GLYMA_19G072100 – Proteasome subunit alpha type in Glycine max [I1N783]

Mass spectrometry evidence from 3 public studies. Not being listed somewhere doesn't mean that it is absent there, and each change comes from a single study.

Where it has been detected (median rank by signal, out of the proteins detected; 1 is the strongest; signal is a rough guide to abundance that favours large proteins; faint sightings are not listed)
leaf | no. 1400 of 7200 (1 study)
root | no. 1500 of 5500 (1 study)
tofu | no. 840 of 1300 (1 study)